Drosophila melanogaster cg11777 – Peptidyl-prolyl cis-trans isomerase

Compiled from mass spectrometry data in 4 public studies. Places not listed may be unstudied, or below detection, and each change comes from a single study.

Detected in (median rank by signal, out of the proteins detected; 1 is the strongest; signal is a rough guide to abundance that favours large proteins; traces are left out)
- S2R+ cells  no. 2500 of 4200 (1 study)
- larva  no. 3500 of 5100 (2 studies)
- prepupa  no. 4100 of 6900 (1 study)

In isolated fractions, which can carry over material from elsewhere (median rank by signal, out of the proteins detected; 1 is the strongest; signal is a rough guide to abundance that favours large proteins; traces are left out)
- embryo, nucleus  no. 690 of 3600 (1 study)